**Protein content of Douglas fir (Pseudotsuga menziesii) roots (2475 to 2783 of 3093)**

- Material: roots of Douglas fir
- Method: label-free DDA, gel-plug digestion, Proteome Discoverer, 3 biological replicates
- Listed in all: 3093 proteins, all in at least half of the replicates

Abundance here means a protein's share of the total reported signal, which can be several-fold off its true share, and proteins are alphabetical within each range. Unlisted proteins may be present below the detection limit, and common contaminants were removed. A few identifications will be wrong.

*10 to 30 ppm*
- CAS1_BOVIN
- PSME_00000013-RA G-type lectin S-receptor-like serine/threonine-protein kinase At1g34300
- PSME_00000450-RA probable nucleolar protein 5-2
- PSME_00000497-RA peptidyl-prolyl cis-trans isomerase CYP38, chloroplastic
- PSME_00000506-RA elongation factor G-2, mitochondrial
- PSME_00000508-RA elongation factor G-2, mitochondrial
- PSME_00000558-RA protein arginine N-methyltransferase 1.5
- PSME_00000570-RA Uncharacterized protein isoform 2
- PSME_00000598-RA putative protease Do-like 14
- PSME_00000878-RA Uncharacterized protein isoform 2
- PSME_00001044-RA topless-related protein 1 isoform X1
- PSME_00001141-RA cystatin-1 isoform X1
- PSME_00001217-RA putative formamidase C869.04 isoform X4
- PSME_00001219-RA putative formamidase C869.04 isoform X2
- PSME_00001370-RA thioredoxin-like protein AAED1, chloroplastic isoform X1
- PSME_00001635-RA nucleolar GTP-binding protein, putative
- PSME_00001830-RA 40S ribosomal protein S15a-1 isoform X1
- PSME_00001855-RA ribonucleoprotein, chloroplast, putative
- PSME_00001927-RA alanine aminotransferase 2
- PSME_00002098-RA DNA (cytosine-5)-methyltransferase 1-like isoform X1
- PSME_00002205-RA asparagine--tRNA ligase, cytoplasmic 1-like
- PSME_00002211-RA cyanogenic beta-glucosidase-like isoform X1
- PSME_00002578-RA protein transport protein Sec24-like At3g07100
- PSME_00002594-RA 3-methyl-2-oxobutanoate hydroxymethyltransferase 1, mitochondrial-like
- PSME_00002654-RA probable inositol oxygenase
- PSME_00002755-RA ras-related protein RABA5a-like
- PSME_00002894-RA symplekin
- PSME_00002903-RA heparanase, putative
- PSME_00003125-RA UDP-glucose:glycoprotein glucosyltransferase
- PSME_00003192-RA EH domain-containing protein 1
- PSME_00003233-RA pheophytinase, chloroplastic
- PSME_00003251-RA large subunit GTPase 1 homolog
- PSME_00003315-RA proline-rich receptor-like protein kinase PERK1
- PSME_00003364-RA enhancer of mRNA-decapping protein 4
- PSME_00003705-RA flowering time control protein FCA isoform X2
- PSME_00003708-RA far upstream element-binding protein 1-like
- PSME_00003741-RA mitochondrial outer membrane import complex protein METAXIN
- PSME_00003773-RA malate synthase, glyoxysomal
- PSME_00003876-RA spermidine synthase 1
- PSME_00003885-RA probable dolichyl-diphosphooligosaccharide--protein glycosyltransferase subunit 3B
- PSME_00003890-RA PUTATIVE TYPE 1 MEMBRANE family protein
- PSME_00004074-RA omega-hydroxypalmitate O-feruloyl transferase
- PSME_00004325-RA transmembrane 9 superfamily member 1
- PSME_00004521-RA protein DCL, chloroplastic-like
- PSME_00004714-RA glutamate decarboxylase 1-like
- PSME_00004725-RA beta-fructofuranosidase, insoluble isoenzyme CWINV1 isoform X1
- PSME_00004826-RA histone-lysine N-methyltransferase SUVR2
- PSME_00005016-RA pyruvate dehydrogenase (acetyl-transferring) kinase, mitochondrial
- PSME_00005069-RA serine/threonine-protein phosphatase 2A 65 kDa regulatory subunit A beta isoform
- PSME_00005109-RA probable linoleate 9S-lipoxygenase 5
- PSME_00005312-RA proteinaceous RNase P 1, chloroplastic/mitochondrial-like
- PSME_00005380-RA lysM domain-containing GPI-anchored protein 2-like
- PSME_00005592-RA 26S proteasome non-ATPase regulatory subunit 6
- PSME_00005921-RA isoleucyl-tRNA synthetase family protein
- PSME_00005983-RA caleosin isoform X1
- PSME_00006331-RA 18.1 kDa class I heat shock protein-like
- PSME_00006384-RA AMP dependent CoA ligase, putative
- PSME_00006399-RA 5'-adenylylsulfate reductase 3, chloroplastic
- PSME_00006448-RA suppressor of mec-8 and unc-52 protein homolog 1-like
- PSME_00006859-RA ubiquitin carboxyl-terminal hydrolase 13 isoform X1
- PSME_00006930-RA translation elongation factor G, putative
- PSME_00007160-RA autophagy-related protein 3 isoform X1
- PSME_00007239-RA ubiquitin-conjugating enzyme 25, E2-like protein
- PSME_00007380-RA probable adenylate kinase 1, chloroplastic
- PSME_00007411-RA 14 kDa zinc-binding protein
- PSME_00007472-RA polygalacturonase QRT3 isoform X1
- PSME_00007695-RA phospho-2-dehydro-3-deoxyheptonate aldolase 2, chloroplastic
- PSME_00007937-RA peptidase, putative
- PSME_00008030-RA 17.1 kDa class II heat shock protein-like
- PSME_00008314-RA probable pectinesterase/pectinesterase inhibitor 51
- PSME_00008876-RA (R,S)-reticuline 7-O-methyltransferase
- PSME_00008912-RA nicotinamidase 2
- PSME_00008961-RA protein phosphatase 2A catalytic subunit
- PSME_00009029-RA kinesin-like protein KCA2 isoform X1
- PSME_00009134-RA Ku80 family protein
- PSME_00009186-RA structural maintenance of chromosomes protein 2-1
- PSME_00009281-RA protein translocase subunit SecA, chloroplastic
- PSME_00009636-RA glutathione S-transferase
- PSME_00009744-RA protein TUNICAMYCIN INDUCED 1
- PSME_00010100-RA probable receptor-like protein kinase At1g30570 isoform X1
- PSME_00010295-RA catalase isozyme 2-like
- PSME_00010397-RA peptidyl-prolyl cis-trans isomerase FKBP20-1
- PSME_00010418-RA Carbonic anhydrase 2, CA2 isoform 1
- PSME_00010872-RA protease Do-like 9
- PSME_00010900-RA beta-galactosidase 9
- PSME_00010984-RA enhancer of mRNA-decapping protein 4
- PSME_00011131-RA acetolactate synthase 3, chloroplastic
- PSME_00011217-RA exosome complex component RRP43-like
- PSME_00011537-RA thylakoid lumenal 17.4 kDa protein, chloroplastic
- PSME_00011639-RA LOW QUALITY PROTEIN: CO(2)-response secreted protease
- PSME_00011738-RA outer envelope protein 64, mitochondrial
- PSME_00011847-RA Threonine aldolase 1 isoform 5
- PSME_00012560-RA ethanolamine-phosphate cytidylyltransferase
- PSME_00012569-RA Chain A family protein
- PSME_00012645-RA magnesium-chelatase subunit ChlI, chloroplastic
- PSME_00012777-RA Ferredoxin--nitrite reductase
- PSME_00012836-RA intracellular hyaluronan-binding protein 4 isoform X1
- PSME_00012876-RA hsp70 nucleotide exchange factor FES1 isoform X1
- PSME_00012888-RA COP9 signalosome complex subunit 1
- PSME_00013004-RA
- PSME_00013096-RA 2-oxoglutarate dehydrogenase, mitochondrial-like
- PSME_00013756-RA beta-galactosidase-like
- PSME_00014007-RA RNA polymerase II degradation factor 1-like isoform X3
- PSME_00014085-RA ribosomal protein S11 (chloroplast)
- PSME_00014224-RA probable carboxylesterase 15
- PSME_00014507-RA ATP-dependent zinc metalloprotease FTSH 2, chloroplastic
- PSME_00014516-RA zeaxanthin epoxidase, chloroplastic
- PSME_00014570-RA protein HOTHEAD-like isoform X2
- PSME_00014878-RA thioredoxin O1, mitochondrial-like isoform X1
- PSME_00014937-RA protein ASPARTIC PROTEASE IN GUARD CELL 2-like
- PSME_00015164-RA probable 6-phosphogluconolactonase 4, chloroplastic isoform X1
- PSME_00015294-RA DNA-directed RNA polymerases I and III subunit RPAC1 isoform X1
- PSME_00015395-RA Coatomer subunit beta-1
- PSME_00015539-RA probable N-acetyl-gamma-glutamyl-phosphate reductase, chloroplastic
- PSME_00015702-RA probable trans-2-enoyl-CoA reductase, mitochondrial
- PSME_00015869-RA thioredoxin-like protein
- PSME_00015903-RA eukaryotic translation initiation factor 4G
- PSME_00015939-RA ATP-dependent zinc metalloprotease FTSH 10, mitochondrial-like
- PSME_00015976-RA FACT complex subunit SSRP1
- PSME_00016221-RA alcohol dehydrogenase 3
- PSME_00016532-RA probable inactive purple acid phosphatase 1
- PSME_00016678-RA not_annotated
- PSME_00016764-RA universal stress protein A-like protein
- PSME_00016820-RA AMP-activated kinase, gamma regulatory subunit, putative
- PSME_00017025-RA Non-specific phospholipase C6
- PSME_00017058-RA Uncharacterized protein isoform 2
- PSME_00017250-RA ribonucleoside-diphosphate reductase large subunit
- PSME_00017330-RA pyruvate, phosphate dikinase, chloroplastic
- PSME_00017472-RA large proline-rich protein BAG6-like
- PSME_00017671-RA tubulin beta-8 chain
- PSME_00017758-RA Plastid developmental protein DAG
- PSME_00018015-RA caffeic acid 3-O-methyltransferase
- PSME_00018188-RA pyruvate dehydrogenase (acetyl-transferring) kinase, mitochondrial
- PSME_00018255-RA oleoyl-acyl carrier protein thioesterase 2, chloroplastic
- PSME_00018406-RA probable carboxylesterase 15
- PSME_00019029-RA phosphoribosylaminoimidazole carboxylase, chloroplastic
- PSME_00019076-RA Uncharacterized protein TCM_025858
- PSME_00019161-RA aspartic proteinase Asp1
- PSME_00019312-RA PI-PLC X domain-containing protein At5g67130
- PSME_00019628-RA 26S proteasome non-ATPase regulatory subunit 5
- PSME_00019907-RA LOW QUALITY PROTEIN: probable nucleoredoxin 1
- PSME_00020165-RA SCY1-like protein 2
- PSME_00020528-RA probable protein phosphatase 2C 9 isoform X1
- PSME_00020572-RA hydrolase, NUDIX family protein
- PSME_00020650-RA probable galactinol--sucrose galactosyltransferase 2 isoform X1
- PSME_00020693-RA cell division cycle protein 48 homolog
- PSME_00020747-RA somatic embryogenesis receptor kinase 1
- PSME_00020842-RA probable phosphoribosylformylglycinamidine synthase, chloroplastic/mitochondrial
- PSME_00021154-RA E3 ubiquitin-protein ligase KEG-like isoform X2
- PSME_00021305-RA villin-3-like isoform X1
- PSME_00022495-RA heterogeneous nuclear ribonucleoprotein 1-like isoform X1
- PSME_00022497-RA CBS domain-containing protein CBSCBSPB3
- PSME_00022498-RA methionine S-methyltransferase
- PSME_00022541-RA apoptotic chromatin condensation inducer in the nucleus isoform X1
- PSME_00022645-RA probable polygalacturonase
- PSME_00023010-RA nuclear pore membrane glycoprotein 210
- PSME_00023140-RA purple acid phosphatase 23 isoform X2
- PSME_00023326-RA serine carboxypeptidase-like 45
- PSME_00023406-RA protein STRICTOSIDINE SYNTHASE-LIKE 6
- PSME_00023785-RA peptidyl-prolyl cis-trans isomerase CYP26-2, chloroplastic
- PSME_00023820-RA
- PSME_00023872-RA sucrose synthase 2
- PSME_00024021-RA eukaryotic translation initiation factor 3 subunit L-like
- PSME_00024192-RA nucleolin 1
- PSME_00024535-RA serine hydroxymethyltransferase 3, chloroplastic-like
- PSME_00024820-RA pre-mRNA-splicing factor 38B
- PSME_00024970-RA calcium-dependent phosphotriesterase superfamily protein
- PSME_00025182-RA Mitochondrial glycoprotein family protein, putative isoform 1
- PSME_00025508-RA 40S ribosomal protein S10
- PSME_00025892-RA far upstream element-binding protein 1-like
- PSME_00025934-RA glyceraldehyde-3-phosphate dehydrogenase B
- PSME_00025936-RA glucose-6-phosphate/phosphate translocator 2, chloroplastic-like
- PSME_00026146-RA 4-coumarate--CoA ligase-like 7
- PSME_00026147-RA 4-coumarate--CoA ligase-like 7
- PSME_00026241-RA probable receptor protein kinase TMK1
- PSME_00026488-RA Alpha-amylase isozyme 2A
- PSME_00026527-RA katanin p60 ATPase-containing subunit A1
- PSME_00026848-RA zinc finger CCCH domain-containing protein 55 isoform X2
- PSME_00026856-RA prostaglandin E synthase 2
- PSME_00026861-RA pectinesterase-like
- PSME_00026983-RA vacuolar-sorting receptor 1-like
- PSME_00026992-RA TPR repeat protein
- PSME_00027373-RA subtilisin-like protease SDD1-like
- PSME_00027527-RA protein NETWORKED 1A
- PSME_00028016-RA 2-alkenal reductase (NADP(+)-dependent)-like
- PSME_00028022-RA beta-glucosidase 12-like
- PSME_00028350-RA protein TIC 100
- PSME_00028556-RA putative formamidase C869.04 isoform X3
- PSME_00029203-RA ABC transporter I family member 20 isoform X1
- PSME_00029325-RA strictosidine synthase 1-like
- PSME_00029548-RA isoamylase-type starch debranching enzyme
- PSME_00029685-RA endoplasmic oxidoreductin-2-like isoform X1
- PSME_00029838-RA DEAD-box ATP-dependent RNA helicase 8
- PSME_00029871-RA 28 kDa ribonucleoprotein, chloroplastic-like
- PSME_00030126-RA universal stress protein A-like protein isoform X1
- PSME_00030178-RA uridine-cytidine kinase C
- PSME_00030196-RA methyl-CpG-binding domain-containing protein 5 isoform X3
- PSME_00030267-RA ribose-phosphate pyrophosphokinase 1
- PSME_00030745-RA geraniol 8-hydroxylase
- PSME_00030752-RA glucan endo-1,3-beta-glucosidase 12-like
- PSME_00030771-RA L-gulonolactone oxidase-like
- PSME_00030813-RA nuclear pore complex protein NUP50A
- PSME_00030823-RA peptide-N4-(N-acetyl-beta-glucosaminyl)asparagine amidase A-like isoform X3
- PSME_00031056-RA peroxidase 12-like
- PSME_00031225-RA mitochondrial aldehyde dehydrogenase family protein
- PSME_00031614-RA heat shock 70 kDa protein, mitochondrial-like
- PSME_00031685-RA brefeldin A-inhibited guanine nucleotide-exchange protein 2
- PSME_00031972-RA surfeit locus protein 1
- PSME_00032151-RA probable calcium-binding protein CML50
- PSME_00032160-RA rab proteins geranylgeranyltransferase component A 2 isoform X1
- PSME_00032197-RA catalase-3
- PSME_00032204-RA serine hydroxymethyltransferase 3, chloroplastic-like
- PSME_00032288-RA mitochondrial import inner membrane translocase subunit TIM44-2
- PSME_00032483-RA phosphoglycolate phosphatase 1B, chloroplastic-like
- PSME_00032578-RA cinnamoyl-CoA reductase 1-like
- PSME_00032667-RA histone acetyltransferase type B catalytic subunit
- PSME_00032984-RA serine carboxypeptidase-like 27
- PSME_00033160-RA pumilio homolog 1
- PSME_00033188-RA probable pectinesterase/pectinesterase inhibitor 34
- PSME_00033350-RA Proteasome inhibitor-related
- PSME_00033735-RA serine carboxypeptidase-like 27
- PSME_00034134-RA replication factor C subunit 2 isoform X2
- PSME_00034437-RA uracil phosphoribosyltransferase
- PSME_00034627-RA probable methyltransferase PMT18 isoform X2
- PSME_00034630-RA signal recognition particle subunit SRP72
- PSME_00035113-RA ELAV-like protein 1 isoform X2
- PSME_00035372-RA ATP sulfurylase 2
- PSME_00035587-RA LOW QUALITY PROTEIN: nudix hydrolase 3
- PSME_00035741-RA Calmodulin-binding protein isoform 1
- PSME_00035774-RA probable nucleoredoxin 1
- PSME_00036627-RA transcription elongation factor s-II, putative
- PSME_00036887-RA ATP synthase CF1 beta chain (chloroplast)
- PSME_00036920-RA nucleolar protein 56-like
- PSME_00037317-RA Uncharacterized protein TCM_006229
- PSME_00037453-RA
- PSME_00037656-RA 31 kDa ribonucleoprotein, chloroplastic-like
- PSME_00038053-RA magnesium-chelatase subunit ChlH, chloroplastic-like
- PSME_00038438-RA zeatin O-glucosyltransferase-like
- PSME_00039505-RA xylulose kinase-like isoform X3
- PSME_00039681-RA Nucleotide-diphospho-sugar transferase family protein
- PSME_00039878-RA myelodysplasia-myeloid leukemia factor 1-interacting protein
- PSME_00039953-RA GTP binding protein
- PSME_00040104-RA caleosin isoform X1
- PSME_00040254-RA 1-aminocyclopropane-1-carboxylate oxidase
- PSME_00040415-RA ATP-dependent RNA helicase-like protein DB10
- PSME_00040454-RA polyadenylation and cleavage factor homolog 4 isoform X3
- PSME_00040484-RA nucleolar protein 56-like
- PSME_00040673-RA Uncharacterized protein isoform 1
- PSME_00040829-RA probable polygalacturonase
- PSME_00041186-RA protein HOTHEAD-like isoform X1
- PSME_00041350-RA glyoxylate/succinic semialdehyde reductase 2, chloroplastic
- PSME_00041395-RA
- PSME_00041420-RA heterogeneous nuclear ribonucleoprotein A2 homolog 1
- PSME_00041836-RA electron transfer flavoprotein subunit beta, mitochondrial
- PSME_00042198-RA protein BOBBER 1
- PSME_00042297-RA glutathione s-transferase, putative
- PSME_00042744-RA photosystem I reaction center subunit XI, chloroplastic
- PSME_00042988-RA acyl-coenzyme A oxidase 3, peroxisomal-like
- PSME_00043118-RA not_annotated
- PSME_00043255-RA probable polyamine oxidase 5
- PSME_00043538-RA Vacuolar protein sorting-associated protein 62
- PSME_00043607-RA beta-amylase 1, chloroplastic-like
- PSME_00043627-RA hypersensitive-induced response protein 4
- PSME_00043898-RA L-arabinokinase
- PSME_00044018-RA RNA and export factor-binding protein 2
- PSME_00044712-RA aarF domain-containing protein kinase 4
- PSME_00044951-RA MLP-like protein 423
- PSME_00044990-RA L-ascorbate oxidase
- PSME_00045480-RA mannose-1-phosphate guanylyltransferase 1-like isoform X1
- PSME_00045596-RA reticulocalbin-1
- PSME_00045898-RA BAH and coiled-coil domain-containing protein 1-like
- PSME_00045999-RA epoxide hydrolase 4-like isoform X2
- PSME_00046409-RA thioredoxin-like 2, chloroplastic
- PSME_00046864-RA cell division cycle 5-like protein
- PSME_00046906-RA protein STRICTOSIDINE SYNTHASE-LIKE 5-like
- PSME_00047035-RA CAAX prenyl protease 1 homolog
- PSME_00047366-RA maturation protein PM3
- PSME_00047444-RA aminoacyl tRNA synthase complex-interacting multifunctional protein 1
- PSME_00047559-RA cationic peroxidase 1-like
- PSME_00048048-RA probable serine/threonine-protein kinase mps1
- PSME_00048325-RA uninformative
- PSME_00048358-RA N-carbamoylputrescine amidase
- PSME_00048542-RA peroxidase 17-like
- PSME_00048747-RA putative methyltransferase DDB_G0268948
- PSME_00048919-RA cleavage and polyadenylation specificity factor subunit 3-I isoform X2
- PSME_00049316-RA LOW QUALITY PROTEIN: early nodulin-like protein 2
- PSME_00049875-RA glucan endo-1,3-beta-glucosidase 13 isoform X1
- PSME_00049876-RA probable xyloglucan endotransglucosylase/hydrolase protein 10
- PSME_00050001-RA bilirubin oxidase-like
- PSME_00050349-RA Chain A family protein
- PSME_00051380-RA LOW QUALITY PROTEIN: U5 small nuclear ribonucleoprotein 200 kDa helicase-like
- PSME_00051954-RA galactose oxidase-like
- PSME_00052049-RA 6,7-dimethyl-8-ribityllumazine synthase, chloroplastic
- PSME_00052240-RA zeatin O-glucosyltransferase-like
- PSME_00052581-RA TOM1-like protein 2
- PSME_00052788-RA 2-methylene-furan-3-one reductase-like
- PSME_00053481-RA major allergen Pru ar 1
- PSME_00053539-RA 17.6 kDa class I heat shock protein 2-like
- PSME_00053923-RA lipoamide acyltransferase component of branched-chain alpha-keto acid dehydrogenase complex, mitochondrial isoform X2
- PSME_00053936-RA not_annotated
- PSME_00055390-RA plastocyanin-like domain protein
- PSME_00055559-RA 3-oxo-Delta(4,5)-steroid 5-beta-reductase
- PSME_00055611-RA delta(24)-sterol reductase
- PSME_00055856-RA thioredoxin reductase 1
- PSME_00055903-RA serine/threonine-protein phosphatase 6 regulatory ankyrin repeat subunit B-like
- PSME_00055930-RA cell division protein FtsZ homolog 2-1, chloroplastic-like isoform X3
- PSME_00056205-RA receptor-like protein kinase FERONIA
- PSME_00056337-RA splicing factor 3B subunit 1
- PSME_00056585-RA probable indole-3-acetic acid-amido synthetase GH3.5